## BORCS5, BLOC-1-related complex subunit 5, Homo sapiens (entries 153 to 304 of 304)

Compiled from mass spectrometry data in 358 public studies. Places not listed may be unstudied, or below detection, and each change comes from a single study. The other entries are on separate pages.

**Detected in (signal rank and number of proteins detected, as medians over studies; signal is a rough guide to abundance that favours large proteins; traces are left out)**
  temporal cortex | #3600 of 5300 (1 study)
  NCI-H929 cells | #4500 of 8500 (1 study)
  T-ALL cells | #4300 of 7500 (1 study)
  SW480 cells | #4500 of 8200 (2 studies, 3500 to 5500)
  naive T cells | #3600 of 5400 (1 study)
  valve interstitial cells | #4300 of 7600 (1 study)
  brain | #3800 of 5700 (2 studies, 3400 to 4100)
  HaCaT cells | #4500 of 8100 (2 studies, 4100 to 4800)
  HT-29 cells | #4800 of 9400 (2 studies, 4500 to 5200)
  proximal tubular epithelial cells | #4000 of 6400 (1 study)
  renal proximal tubular epithelial cells | #4300 of 7500 (1 study)
  HCT116 cells | #4600 of 8300 (7 studies, 3900 to 5500)
  SH-SY5Y cells | #4300 of 7500 (8 studies, middle half 3400 to 4700)
  liver | #4000 of 6600 (4 studies, 2900 to 4100)
  iPSC-derived myoblasts | #3800 of 5700 (1 study)
  SK-N-BE(2) cells (Homo sapiens with Human alphaherpesvirus 3) | #3700 of 5600 (1 study)
  renal proximal tubular epithelial cells (Homo sapiens with BK polyomavirus) | #4300 of 7500 (1 study)
  hippocampus | #3700 of 5300 (1 study)
  lung | #4300 of 7300 (4 studies, 1500 to 4800)
  MCF7 and T47D cells | #4300 of 7400 (1 study)
  cancer-associated fibroblasts | #4100 of 6700 (2 studies, 3700 to 4600)
  cortical organoids | #3700 of 5400 (2 studies, 3300 to 4200)
  D283 Med cells | #5000 of 9600 (1 study)
  embryonic stem cells | #4800 of 9000 (3 studies, 4600 to 5200)
  MCF7 cells | #4600 of 8000 (7 studies, 2900 to 5200)
  HaCaT cells (Homo sapiens with Human alphaherpesvirus 1) | #4200 of 6600 (1 study)
  skin tumor | #4200 of 6500 (1 study)
  RKO cells | #4300 of 7000 (5 studies, 1900 to 4700)
  JJN-3 cells | #4800 of 8400 (1 study)
  CD34+ hematopoietic stem/progenitor cells | #4400 of 7000 (1 study)
  cancer cell lines | #4400 of 6900 (2 studies, 4300 to 4400)
  synovial membrane | #4400 of 7000 (1 study)
  MOLT-4 cells | #4100 of 6100 (1 study)
  PANC-1 cells | #4600 of 7800 (3 studies, 4400 to 4900)
  TT cells | #4700 of 8100 (1 study)
  colorectal cancer organoids | #4100 of 6200 (1 study)
  EA.hy926 cells | #4700 of 7900 (2 studies, 4200 to 5200)
  K562 cells | #4700 of 7900 (6 studies, 3500 to 5500)
  LS180 cells | #5500 of 11000 (1 study)
  MDA-MB-231 cells | #4600 of 7500 (6 studies, 1600 to 5200)
  mesangial cells | #4400 of 6800 (1 study)
  A549-hACE2 cells (Homo sapiens with Severe acute respiratory syndrome coronavirus 2) | #4400 of 6700 (1 study)
  OCI-Ly1 cells | #4700 of 7900 (1 study)
  K029A cells | #4200 of 6300 (1 study)
  A549-hACE2 cells | #4400 of 6700 (1 study)
  ovarian tumor | #4900 of 8100 (2 studies, 4800 to 4900)
  VL-17A cells | #4200 of 6100 (1 study)
  BT-549 cells | #4700 of 7500 (1 study)
  A2780 cells | #4700 of 7600 (2 studies, 4500 to 5000)
  colon organoids | #4500 of 6800 (1 study)
  kidney tubulointerstitium | #4500 of 6800 (1 study)
  skin fibroblasts | #4700 of 7300 (2 studies, 3100 to 6300)
  MEL202 R625G-DEG cells | #4800 of 7900 (1 study)
  SNU-423 cells | #4400 of 6600 (1 study)
  lung tumor | #4400 of 6600 (2 studies, 4400 to 4500)
  foreskin fibroblasts | #4700 of 7200 (1 study)
  jejunal enterocytes | #4300 of 6200 (1 study)
  mesenchymal stem cells | #4800 of 7500 (1 study)
  iPSC-derived retinal pigment epithelium | #4800 of 7600 (1 study)
  NALM-6 cells | #5100 of 8100 (1 study)
  U937 cells | #4800 of 7300 (1 study)
  SW1463 cells | #5200 of 8600 (1 study)
  SNU-C5 cells (Homo sapiens with Escherichia coli) | #5400 of 9100 (1 study)
  N/TERT-1 keratinocytes | #4700 of 6900 (1 study)
  IMR-90 cells | #4900 of 7500 (1 study)
  COR-L24 cells | #5200 of 8500 (1 study)
  induced pluripotent stem cells | #5400 of 8800 (4 studies, 3500 to 5600)
  SNU-C5 cells | #5100 of 8000 (1 study)
  RC-K8 cells | #5100 of 7800 (1 study)
  embryoid bodies | #5000 of 7200 (1 study)
  SW620 cells | #5300 of 7900 (1 study)
  LM2 cells | #5200 of 7400 (1 study)
  NCI-H2030 cells | #5500 of 7900 (1 study)
  iPSC-derived neurons | #5600 of 8100 (3 studies, 4100 to 5800)
  HT-1080 cells | #6000 of 8900 (1 study)

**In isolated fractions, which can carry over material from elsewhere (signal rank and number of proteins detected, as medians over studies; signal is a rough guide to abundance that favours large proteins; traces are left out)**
  HEK293T cells, lysosomes | #120 of 2700 (1 study)
  A549 cells, late endosomes (Homo sapiens with Influenza A virus) | #1000 of 7200 (1 study)
  IMR-90 cells, soluble fraction | #1900 of 7100 (1 study)

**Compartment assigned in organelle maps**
  lysosome | U2OS cells, HEK293 cells, iNeurons
  endoplasmic reticulum (UniProt gives lysosome) | A549 cells

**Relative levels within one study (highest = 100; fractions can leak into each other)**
  G-361 cells 100, A375 cells 87, SK-MEL-1 cells 86, SK-MEL-3 cells 74, down to RPMI-7951 cells 38
  TALL-104 cells 100, MN-60 cells 87, CCRF-SB cells 74, COG-LL-356h cells 72, down to COG-LL-319h cells 30
  PLC/PRF/5 cells 100, PH5CH hepatocytes 91, HLE cells 78, SNU-387 cells 73, down to HuH-1 cells 28
  PLC/PRF/5 cells 100, PH5CM-LTb1 cells 92, PH5CH cells 91, PH5CH-LTm cells 80, down to HuH-1 cells 28
  fractions of HEK293T cells: REEP5-positive ER membrane vesicles 100, microsomes 51, whole 27

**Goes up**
  migrasomes purified from human 786-O renal carcinoma cells; ITM2B knockdown vs control: 1.6-fold (n=3)
  adipocytes differentiated in culture from stromal vascular fraction cells of human subcutaneous adipose tissue; rosiglitazone vs solvent control: 1.5-fold (n=7)
  embryoid bodies differentiated from human hi12 iPSCs vs human hi12 induced pluripotent stem cells; embryoid bodies vs iPSCs: 1.4-fold (n=3)
  proliferative early-passage human IMR90 lung fibroblasts; serum starvation (0.01% FBS, 1 day) vs complete medium: 1.5-fold (n=3)
  human hiPSC-derived Ngn2-induced neurons vs human hiPSCs; Ngn2-induced neurons (18 days) vs hiPSCs: 3.2-fold (n=2)
  H9 human embryonic stem cells differentiating into induced neurons by NGN2 induction; day 2 vs day 0 of neuronal differentiation: 1.4-fold (n=2)
  H9 human embryonic stem cells differentiating into induced neurons by NGN2 induction; day 4 vs day 0 of neuronal differentiation: 2.1-fold (n=2)
  H9 human embryonic stem cells differentiating into induced neurons by NGN2 induction; day 6 vs day 0 of neuronal differentiation: 2.1-fold (n=2)
  H9 human embryonic stem cells differentiating into induced neurons by NGN2 induction; day 8 vs day 0 of neuronal differentiation: 2.2-fold (n=2); this study has 2 more such comparisons
  human iPSC-derived cells carrying doxycycline-inducible NGN2, cultured feeder-free; day 7 of neuronal induction vs undifferentiated iPSCs: 2.5-fold (n=3)
  human iPSC-derived cells carrying doxycycline-inducible NGN2, cultured feeder-free; day 14 of neuronal induction vs undifferentiated iPSCs: 2.2-fold (n=3)
  human iPSC-derived endothelial cells vs human induced pluripotent stem cells; iPSC-derived endothelial cells (day 21) vs undifferentiated iPSCs: 7.1-fold (n=3)
  human induced pluripotent stem cells differentiated into keratinocytes in culture; day 17 of differentiation vs day 0: 2.3-fold (n=5)
  human KOLF2.1J iPSCs differentiated into neurons in culture; day 3 of neuronal differentiation vs undifferentiated iPSCs: 1.6-fold (n=5)
  human KOLF2.1J iPSCs differentiated into neurons in culture; day 7 of neuronal differentiation vs undifferentiated iPSCs: 2.1-fold (n=5)
  human KOLF2.1J iPSCs differentiated into neurons in culture; day 10 of neuronal differentiation vs undifferentiated iPSCs: 3-fold (n=5)
  human KOLF2.1J iPSCs differentiated into neurons in culture; day 14 of neuronal differentiation vs undifferentiated iPSCs: 2.9-fold (n=5); this study has 2 more such comparisons
  human NGN3-inducible iPSC-derived neurons (NGN3m line) differentiated in culture; day 5 vs day 0 of doxycycline-induced NGN3 differentiation: quantified only in Day 5 (n=3)
  immortalized human KM155C25 skeletal muscle satellite cells; differentiation day 3 (72 h) vs proliferating myoblasts (day -1): 1.4-fold (n=3)
  immortalized human KM155C25 skeletal muscle satellite cells; differentiation day 4 (96 h) vs proliferating myoblasts (day -1): 1.5-fold (n=3)
  human LUHMES cells differentiated towards neurons in culture; day 15 of differentiation vs day 0, wild type: 2.5-fold (n=3)
  WHO grade I meningioma tumour tissue from patients; formalin-fixed paraffin-embedded vs fresh frozen preservation: 1.7-fold (n=8)
  surface proteins of human monocyte-derived macrophages differentiated in culture from CD14+ blood monocytes; interleukin-4 (M2a polarisation) vs M-CSF-only control: 2.2-fold (n=2)
  primary human myotubes differentiated in culture from skeletal muscle myoblasts in serum-free medium; day 10 vs day 1 of differentiation, with IGF1: 1.7-fold (n=4)
  human ReNcell neural stem cells differentiated into neurons; day 8 vs day 0 of neuronal induction, 2D culture: 1.3-fold (n=2)
  human ReNcell neural stem cells differentiated into neurons; day 18 vs day 0 of neuronal induction, 2D culture: 1.9-fold (n=2)
  in vitro differentiated human SGBS adipocytes; 10 µM TBBPS vs DMSO (8 days): 1.7-fold (n=4)
  human SH-SY5Y neuroblastoma cells; differentiated vs undifferentiated, wild type: 2.8-fold (n=3)
  human SH-SY5Y neuroblastoma cells; differentiation for 10 days vs undifferentiated, wild type: 2-fold (n=3)
  PMA-differentiated human THP-1 macrophages vs human THP-1 cells; PMA-differentiated M0 macrophages vs undifferentiated THP-1 monocytes: 2-fold (n=3)
  trophoblast organoids derived from human trophoblast stem cells; BAP1 overexpression vs control: 1.7-fold (n=3)
  human U251 glioblastoma cells under continuous temozolomide treatment; temozolomide for 6 days vs untreated: 2-fold (n=5)
  human WI-38 fibroblast cells; aging vs control: 1.9-fold

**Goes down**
  human 22Rv1 prostate cancer cells; PeS-9 (4 µM, 48 h) vs DMSO vehicle: 1.7-fold (n=3)
  primary B cells isolated from human peripheral blood and cultured; EBV infection (4 days) vs uninfected: 1.5-fold (n=3)
  primary B cells isolated from human peripheral blood and cultured; EBV infection (7 days) vs uninfected: 1.5-fold (n=3)
  primary B cells isolated from human peripheral blood and cultured; EBV infection (14 days) vs uninfected: 1.5-fold (n=3)
  primary B cells isolated from human peripheral blood and cultured; EBV infection (28 days) vs uninfected: 1.7-fold (n=3)
  esophageal biopsies from humans; Barrett's esophagus vs normal esophagus: 1.6-fold (n=5)
  human gingival fibroblasts cultured in vitro; HSV-1 infection 36 h vs 0 h: 1.6-fold (n=3)
  lysosomes purified from human HEK293T cells; LYSET knockout vs wild type: 3-fold (n=3)
  human induced pluripotent stem cells 201B7 vs human dermal fibroblasts HDF1388 in culture; iPSC 201B7 vs parental dermal fibroblasts: 2.1-fold (n=3)
  human MCF-7 breast cancer cells FACS-sorted from 3D spheroids; co-culture with neural progenitor cells vs spheroids alone: 1.9-fold (n=4)
  human MCF7 breast cancer cells; long-term estrogen-deprived (LTED) vs parental, both serum-starved and unstimulated: 1.5-fold (n=3)
  human MCF7 breast cancer cells; tamoxifen-resistant (TAMR) vs parental, both serum-starved and unstimulated: 1.7-fold (n=3)
  human MCF7 breast cancer cells; tamoxifen-resistant (TAMR) cells with 4-hydroxytamoxifen vs parental cells in normal medium: 1.5-fold (n=3)
  human PC3 prostate cancer cells vs human RWPE-1 benign prostate epithelial cells; PC3 prostate cancer cells vs benign RWPE-1 cells, both in MEM: 1.9-fold (n=3)
  tissue-engineered human veins; reconditioning with whole blood vs decellularized: 1.4-fold (n=15)

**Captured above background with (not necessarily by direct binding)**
  streptavidin pull-downs of biotinylated proteins from human HEK293 cells expressing BioID2 fusions; nsp1-BioID2 pull-down vs BioID2-HA control pull-down: quantified only in nsp1-BioID2 (n=2)
  streptavidin pull-downs of biotinylated proteins from human Flp-In T-REx 293 cells expressing TurboID fusions; TurboID-TMEM192 vs cytosolic TurboID-NES, both after starvation and replenishment: quantified only in TMEM192 replenished (n=3)
  lysosome immunoprecipitations from human 293T cells expressing tagged TMEM192; TMEM192-3xHA vs TMEM192-2xFLAG IP, in parental cells: quantified only in PAR HA LysoIP (n=4)
  streptavidin pull-downs of APEX2-biotinylated proteins from human HEK293T cells; lysosomal APEX2 (LAMP1) vs cytosolic APEX2 (NES): 9.5-fold (n=3)
  streptavidin pull-downs of APEX2-biotinylated proteins from human HEK293T cells; late endosome/lysosome APEX2 (LAMTOR1) vs cytosolic APEX2 (NES): 7.6-fold (n=3)

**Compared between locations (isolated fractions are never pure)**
  Homo sapiens A549 cells; late vs early endosomes, infected without amphotericin B: 3.9-fold higher (n=3)
  Homo sapiens; foreskin fibroblasts vs H9 embryonic stem cells: 1.3-fold higher (n=3)
  human HEK293T cells expressing cleavable epitope-tagged REEP5; microsomes vs cell lysate: 1.8-fold higher (n=3)
  human HEK293T cells expressing cleavable epitope-tagged SEC61b; microsomes vs cell lysate: 1.4-fold higher (n=3)
  Homo sapiens; HepG2 cells vs PH5CH hepatocytes: 3.3-fold lower (n=3)
  human neural stem cells; nucleus vs whole cell input: 1.7-fold higher (n=4)
  human neural stem cells; nucleus vs cytosol: 1.8-fold higher (n=4)
  Homo sapiens; hSYN1::dTomato+ neurons vs SOX2::EGFP+ progenitors at day 40: 1.4-fold higher (n=3)
  Homo sapiens; hSYN1::dTomato+ neurons vs SOX2::EGFP+ progenitors at day 90: 1.4-fold higher (n=3)
  Homo sapiens; hSYN1::dTomato+ neurons vs SOX2::EGFP+ progenitors at day 120: 1.4-fold higher (n=3)

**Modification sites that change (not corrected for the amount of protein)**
  S75 phosphorylation (Q969J3): human BL-2 Burkitt lymphoma cells; 30 min anti-IgM stimulation vs unstimulated, both with DMSO solvent: 1.4-fold higher (n=2)
  S75 phosphorylation (Q969J3): human cardiac myocytes (HCM) in culture; 10% serum (10 min) vs untreated: 1.5-fold higher (n=4)
  S75 phosphorylation (Q969J3): human foreskin fibroblast HFF-1 cells; monkeypox virus infection (24 h) vs mock: 2.4-fold higher (n=5)
  T74 phosphorylation (Q969J3): human BL-2 Burkitt lymphoma cells; 30 min anti-IgM stimulation vs unstimulated, both with DMSO solvent: 1.5-fold higher (n=2)